## Mesocricetus auratus Idh3b Isocitrate dehydrogenase

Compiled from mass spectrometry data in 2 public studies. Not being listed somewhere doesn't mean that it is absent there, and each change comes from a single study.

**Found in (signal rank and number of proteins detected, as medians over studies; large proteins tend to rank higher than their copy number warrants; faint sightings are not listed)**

inferior colliculus	#160 of 5000 (1 study)
BHK-21 cells	#350 of 7000 (1 study)

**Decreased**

4 °C cold exposure vs 37 °C — hamster BHK-21 fibroblast cells — 1.5× (n=4)